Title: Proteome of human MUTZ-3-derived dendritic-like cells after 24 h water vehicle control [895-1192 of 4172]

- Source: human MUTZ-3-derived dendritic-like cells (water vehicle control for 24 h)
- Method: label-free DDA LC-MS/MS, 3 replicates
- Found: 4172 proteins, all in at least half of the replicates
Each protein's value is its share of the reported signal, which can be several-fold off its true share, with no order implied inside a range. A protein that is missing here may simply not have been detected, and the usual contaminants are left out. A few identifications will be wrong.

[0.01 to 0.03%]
Gene,Name
ABHD14B,Putative protein-lysine deacylase ABHD14B
ACADM,"Medium-chain specific acyl-CoA dehydrogenase, mitochondrial"
ACOT7,Cytosolic acyl coenzyme A thioester hydrolase
ACTL6A,Actin-like protein 6A
ACTR1A,Alpha-centractin
ADAR,Double-stranded RNA-specific adenosine deaminase
ADRM1,Proteasomal ubiquitin receptor ADRM1
AIFM1,"Apoptosis-inducing factor 1, mitochondrial"
AIMP1,Aminoacyl tRNA synthase complex-interacting multifunctional protein 1
AIMP2,Aminoacyl tRNA synthase complex-interacting multifunctional protein 2
ALDH16A1,Aldehyde dehydrogenase family 16 member A1
ALDH18A1,Delta-1-pyrroline-5-carboxylate synthase
ANXA2/ANXA2P2,Annexin A2
ANXA3,Annexin A3
AP1B1,AP-1 complex subunit beta-1
AP2M1,AP-2 complex subunit mu
APMAP,Adipocyte plasma membrane-associated protein
APOE,Apolipoprotein E
APOL2,Apolipoprotein L2
ARCN1,Coatomer subunit delta
ARFGAP2,ADP-ribosylation factor GTPase-activating protein 2
ARID1A,AT-rich interactive domain-containing protein 1A
ARL6IP1,ADP-ribosylation factor-like protein 6-interacting protein 1
ARL8A/ARL8B,ADP-ribosylation factor-like protein 8A
ASPH,Aspartyl/asparaginyl beta-hydroxylase
ATP1B3,Sodium/potassium-transporting ATPase subunit beta-3
ATP2A3,Sarcoplasmic/endoplasmic reticulum calcium ATPase 3
ATP5MF,"ATP synthase F(0) complex subunit f, mitochondrial"
ATP5MG,"ATP synthase F(0) complex subunit g, mitochondrial"
ATP5MK,"ATP synthase F(0) complex subunit k, mitochondrial"
BARGIN/SH3BP1,Bargin
BCL2L2/PABPN1,Bcl-2-like protein 2
BCLAF1,Bcl-2-associated transcription factor 1
BIRC6,Dual E2 ubiquitin-conjugating enzyme/E3 ubiquitin-protein ligase BIRC6
BLMH,Bleomycin hydrolase
BLVRA,Biliverdin reductase A
BLVRB,Flavin reductase (NADPH)
BTK,Tyrosine-protein kinase BTK
CAD,Multifunctional protein CAD
CAPNS1,Calpain small subunit 1
CBS,Cystathionine beta-synthase
CCDC22,Coiled-coil domain-containing protein 22
CCDC93,Coiled-coil domain-containing protein 93
CD34,Hematopoietic progenitor cell antigen CD34
CD47,Leukocyte surface antigen CD47
CD63,CD63 antigen
CD74,HLA class II histocompatibility antigen gamma chain
CDC42,Cell division control protein 42 homolog
CERS2,Ceramide synthase 2
CHCHD2P9/CHCHD2,"Putative coiled-coil-helix-coiled-coil-helix domain-containing protein CHCHD2P9, mitochondrial"
CLUH,Clustered mitochondria protein homolog
CNBP,CCHC-type zinc finger nucleic acid binding protein
CNP,"2',3'-cyclic-nucleotide 3'-phosphodiesterase"
COLGALT1,Procollagen galactosyltransferase 1
COMMD5,COMM domain-containing protein 5
COMT,Catechol O-methyltransferase
COPS3,COP9 signalosome complex subunit 3
CORO1C,Coronin-1C
CORO7,Coronin-7
COX6C,Cytochrome c oxidase subunit 6C
CPNE1,Copine-1
CPT1A,"Carnitine O-palmitoyltransferase 1, liver isoform"
CSNK1A1,Casein kinase I isoform alpha
CSTB,Cystatin-B
CYRIB,CYFIP-related Rac1 interactor B
DCXR,L-xylulose reductase
DDOST,Dolichyl-diphosphooligosaccharide--protein glycosyltransferase 48 kDa subunit
DDX23,Probable ATP-dependent RNA helicase DDX23
DEK,Protein DEK
DES/VIM,Desmin
DFFA,DNA fragmentation factor subunit alpha
DGLUCY,"D-glutamate cyclase, mitochondrial"
DHTKD1,2-oxoadipate dehydrogenase complex component E1
DHX36,ATP-dependent DNA/RNA helicase DHX36
DIAPH1,Protein diaphanous homolog 1
DLAT,"Dihydrolipoyllysine-residue acetyltransferase component of pyruvate dehydrogenase complex, mitochondrial"
DNAAF10,Dynein axonemal assembly factor 10
DNAJC8,DnaJ homolog subfamily C member 8
DNM2,Dynamin-2
DNPH1,5-hydroxymethyl-dUMP N-hydrolase
DPP3,Dipeptidyl peptidase 3
DPYSL3/DPYSL2/CRMP1,Dihydropyrimidinase-related protein 3
DSTN,Destrin
DTD1,D-aminoacyl-tRNA deacylase 1
ECPAS,Proteasome adapter and scaffold protein ECM29
EEF1D,Elongation factor 1-delta
EIF2AK2,"Interferon-induced, double-stranded RNA-activated protein kinase"
EIF2S2,Eukaryotic translation initiation factor 2 subunit 2
EIF2S3,Eukaryotic translation initiation factor 2 subunit 3
EIF3H,Eukaryotic translation initiation factor 3 subunit H
EIF3J,Eukaryotic translation initiation factor 3 subunit J
EIF4B,Eukaryotic translation initiation factor 4B
ELMO1,Engulfment and cell motility protein 1
EPHX1,Epoxide hydrolase 1
ERP44,Endoplasmic reticulum resident protein 44
ESD,S-formylglutathione hydrolase
EXOC1,Exocyst complex component 1
FAU,Ubiquitin-like FUBI-ribosomal protein eS30 fusion protein
FCGBP,IgGFc-binding protein
FDPS,Farnesyl pyrophosphate synthase
FDXR,"NADPH:adrenodoxin oxidoreductase, mitochondrial"
FEN1,Flap endonuclease 1
FMC1/LUC7L2,Protein FMC1 homolog
FTH1,Ferritin heavy chain
G3BP2,Ras GTPase-activating protein-binding protein 2
GLA,Alpha-galactosidase A
GLOD4,Glyoxalase domain-containing protein 4
GLRX3,Glutaredoxin-3
GNAI3,Guanine nucleotide-binding protein G(i) subunit alpha-3
GRK2,Beta-adrenergic receptor kinase 1
GSK3B/GSK3A,Glycogen synthase kinase-3 beta
GSR,"Glutathione reductase, mitochondrial"
GSTK1,Glutathione S-transferase kappa 1
GTF2F1,General transcription factor IIF subunit 1
GTF2I,General transcription factor II-I
H2AC25/H2AC6/H2AC4,Histone H2A type 3
HADH,"Hydroxyacyl-coenzyme A dehydrogenase, mitochondrial"
HARS1,"Histidine--tRNA ligase, cytoplasmic"
HCLS1,Hematopoietic lineage cell-specific protein
HDAC1,Histone deacetylase 1
HM13,Signal peptide peptidase
HMGCS1,"Hydroxymethylglutaryl-CoA synthase, cytoplasmic"
HNRNPH3,Heterogeneous nuclear ribonucleoprotein H3
HNRNPUL1,Heterogeneous nuclear ribonucleoprotein U-like protein 1
HSPE1,"10 kDa heat shock protein, mitochondrial"
IFI30,Gamma-interferon-inducible lysosomal thiol reductase
IFIT1,Antiviral innate immune response effector IFIT1
IMPDH1,Inosine-5'-monophosphate dehydrogenase 1
INTS1,Integrator complex subunit 1
IPO5,Importin-5
IQGAP3/IQGAP2/IQGAP1,Ras GTPase-activating-like protein IQGAP3
IVD,"Isovaleryl-CoA dehydrogenase, mitochondrial"
KIF11,Kinesin-like protein KIF11
KPNA2,Importin subunit alpha-1
LAPTM5,Lysosomal-associated transmembrane protein 5
LARS1,"Leucine--tRNA ligase, cytoplasmic"
LIMS1,LIM and senescent cell antigen-like-containing domain protein 1
LMAN1,Protein ERGIC-53
LONP1,"Lon protease homolog, mitochondrial"
LSM3,U6 snRNA-associated Sm-like protein LSm3
LSM4,U6 snRNA-associated Sm-like protein LSm4
LUC7L/FMC1/LUC7L2,Putative RNA-binding protein Luc7-like 1
LUC7L3,Luc7-like protein 3
LYAR,Cell growth-regulating nucleolar protein
MBNL1,Muscleblind-like protein 1
MDN1,Midasin
ME2,"NAD-dependent malic enzyme, mitochondrial"
MFAP1,Microfibrillar-associated protein 1
MLEC,Malectin
MRC1,Macrophage mannose receptor 1
MRM3,"rRNA methyltransferase 3, mitochondrial"
MTPN,Myotrophin
MYO1E/MYO1F,Unconventional myosin-Ie
NAA10,N-alpha-acetyltransferase 10
NAA20,N-alpha-acetyltransferase 20
NANS,N-acetylneuraminate-9-phosphate synthase
NAP1L4,Nucleosome assembly protein 1-like 4
NAPA,Alpha-soluble NSF attachment protein
NAPRT,Nicotinate phosphoribosyltransferase
NCF1/NCF1C/NCF1B,Neutrophil cytosol factor 1
NCF4,Neutrophil cytosol factor 4
NDUFA4,Cytochrome c oxidase subunit NDUFA4
NDUFA6,NADH dehydrogenase [ubiquinone] 1 alpha subcomplex subunit 6
NDUFA8,NADH dehydrogenase [ubiquinone] 1 alpha subcomplex subunit 8
NDUFB10,NADH dehydrogenase [ubiquinone] 1 beta subcomplex subunit 10
NDUFB9,NADH dehydrogenase [ubiquinone] 1 beta subcomplex subunit 9
NDUFS2,"NADH dehydrogenase [ubiquinone] iron-sulfur protein 2, mitochondrial"
NDUFV1,"NADH dehydrogenase [ubiquinone] flavoprotein 1, mitochondrial"
NFKBIE,NF-kappa-B inhibitor epsilon
NHERF1,Na(+)/H(+) exchange regulatory cofactor NHE-RF1
NIF3L1,NIF3-like protein 1
NIPSNAP3A,Protein NipSnap homolog 3A
NMT1,Glycylpeptide N-tetradecanoyltransferase 1
NOC2L,Nucleolar complex protein 2 homolog
NPEPPS,Puromycin-sensitive aminopeptidase
NPLOC4,Nuclear protein localization protein 4 homolog
NUDT5,ADP-sugar pyrophosphatase
NUMA1,Nuclear mitotic apparatus protein 1
NUP93,Nuclear pore complex protein Nup93
OPA1,"Dynamin-like GTPase OPA1, mitochondrial"
OSBP,Oxysterol-binding protein 1
OXCT1,"Succinyl-CoA:3-ketoacid coenzyme A transferase 1, mitochondrial"
PABPC4,Polyadenylate-binding protein 4
PAFAH1B1,Platelet-activating factor acetylhydrolase IB subunit beta
PAFAH1B3,Platelet-activating factor acetylhydrolase IB subunit alpha1
PCMT1,Protein-L-isoaspartate(D-aspartate) O-methyltransferase
PDCD11,Protein RRP5 homolog
PDCL3,Phosducin-like protein 3
PEX3,Peroxisomal biogenesis factor 3
PFKM,"ATP-dependent 6-phosphofructokinase, muscle type"
PGAM5,"Serine/threonine-protein phosphatase PGAM5, mitochondrial"
PITPNB,Phosphatidylinositol transfer protein beta isoform
PITRM1,"Presequence protease, mitochondrial"
PLCB2,"1-phosphatidylinositol 4,5-bisphosphate phosphodiesterase beta-2"
PLD4,5'-3' exonuclease PLD4
PLOD3,Multifunctional procollagen lysine hydroxylase and glycosyltransferase LH3
PML,Protein PML
PMPCB,Mitochondrial-processing peptidase subunit beta
POLD2,DNA polymerase delta subunit 2
POLE,DNA polymerase epsilon catalytic subunit A
POLR2A,DNA-directed RNA polymerase II subunit RPB1
PPA2,"Inorganic pyrophosphatase 2, mitochondrial"
PPP1CB,Serine/threonine-protein phosphatase PP1-beta catalytic subunit
PPP1R9B,Neurabin-2
PPP2R1B/PPP2R1A,Serine/threonine-protein phosphatase 2A 65 kDa regulatory subunit A beta isoform
PPP2R5A,Serine/threonine-protein phosphatase 2A 56 kDa regulatory subunit alpha isoform
PRDX4,Peroxiredoxin-4
PRDX5,"Peroxiredoxin-5, mitochondrial"
PRPS1L1/PRPS2/PRPS1,Ribose-phosphate pyrophosphokinase 3
PSMB7,Proteasome subunit beta type-7
PSMC6,26S proteasome regulatory subunit 10B
PSMD1,26S proteasome non-ATPase regulatory subunit 1
PSMD11,26S proteasome non-ATPase regulatory subunit 11
PSMD13,26S proteasome non-ATPase regulatory subunit 13
PSMD6,26S proteasome non-ATPase regulatory subunit 6
PSMD9,26S proteasome non-ATPase regulatory subunit 9
PTBP3,Polypyrimidine tract-binding protein 3
RAB10,Ras-related protein Rab-10
RAB11FIP1,Rab11 family-interacting protein 1
RAB27A,Ras-related protein Rab-27A
RAB32,Ras-related protein Rab-32
RALA,Ras-related protein Ral-A
RANGAP1,Ran GTPase-activating protein 1
RBM17,Splicing factor 45
RENBP,N-acylglucosamine 2-epimerase
RER1,Protein RER1
RNH1,Ribonuclease inhibitor
ROCK2,Rho-associated protein kinase 2
RPA1,Replication protein A 70 kDa DNA-binding subunit
RPL36A,Large ribosomal subunit protein eL42
RPL37A,Large ribosomal subunit protein eL43
RPN2,Dolichyl-diphosphooligosaccharide--protein glycosyltransferase subunit 2
RPS27L,Ribosomal protein eS27-like
RTCB,RNA-splicing ligase RtcB homolog
S100A8,Protein S100-A8
SAR1A,Small COPII coat GTPase SAR1A
SARNP,SAP domain-containing ribonucleoprotein
SCARB2,Lysosome membrane protein 2
SEC61B,Protein transport protein Sec61 subunit beta
SEPTIN2,Septin-2
SERPINB6,Serpin B6
SF3A1,Splicing factor 3A subunit 1
SF3A2,Splicing factor 3A subunit 2
SFXN1,Sideroflexin-1
SLC16A3,Monocarboxylate transporter 4
SLC25A1,"Tricarboxylate transport protein, mitochondrial"
SLC25A24,Mitochondrial adenyl nucleotide antiporter SLC25A24
SMARCA5,SWI/SNF-related matrix-associated actin-dependent regulator of chromatin subfamily A member 5
SNRNP200,U5 small nuclear ribonucleoprotein 200 kDa helicase
SNRPF,Small nuclear ribonucleoprotein F
SNU13,NHP2-like protein 1
SNX2,Sorting nexin-2
SPCS3,Signal peptidase complex subunit 3
SQSTM1,Sequestosome-1
SRI,Sorcin
SRSF2,Serine/arginine-rich splicing factor 2
SRSF5,Serine/arginine-rich splicing factor 5
SSR3,Translocon-associated protein subunit gamma
SSRP1,FACT complex subunit SSRP1
STMN1,Stathmin
STRBP,Spermatid perinuclear RNA-binding protein
STT3A,Dolichyl-diphosphooligosaccharide--protein glycosyltransferase subunit STT3A
STX3,Syntaxin-3
STXBP2,Syntaxin-binding protein 2
SUPT5H,Transcription elongation factor SPT5
SURF6,Surfeit locus protein 6
TAF15,TATA-binding protein-associated factor 2N
TBCA,Tubulin-specific chaperone A
TBRG4,FAST kinase domain-containing protein 4
TDP2,Tyrosyl-DNA phosphodiesterase 2
TFG,Protein TFG
THOC5,THO complex subunit 5
THRAP3,Thyroid hormone receptor-associated protein 3
TMED10,Transmembrane emp24 domain-containing protein 10
TNPO1,Transportin-1
TOMM40,Mitochondrial import receptor subunit TOM40 homolog
TOR1AIP1,Torsin-1A-interacting protein 1
TRA2A,Transformer-2 protein homolog alpha
TRAPPC12,Trafficking protein particle complex subunit 12
TRIM21,E3 ubiquitin-protein ligase TRIM21
TRIM25,E3 ubiquitin/ISG15 ligase TRIM25
TSG101,Tumor susceptibility gene 101 protein
TST,Thiosulfate sulfurtransferase
TUBA4A,Tubulin alpha-4A chain
TUBB2B/TUBB4B/TUBB2A,Tubulin beta-2B chain
TUBB4A,Tubulin beta-4A chain
TXNRD1,"Thioredoxin reductase 1, cytoplasmic"
UBE2L3/UBE2L5,Ubiquitin-conjugating enzyme E2 L3
UBE2M,NEDD8-conjugating enzyme Ubc12
UGGT1,UDP-glucose:glycoprotein glucosyltransferase 1
VARS1,Valine--tRNA ligase
VAT1,Synaptic vesicle membrane protein VAT-1 homolog
VPS29,Vacuolar protein sorting-associated protein 29
WDFY1,WD repeat and FYVE domain-containing protein 1
XRCC1,DNA repair protein XRCC1
XRN2,5'-3' exoribonuclease 2
YIPF3,Protein YIPF3
ZMAT2,Zinc finger matrin-type protein 2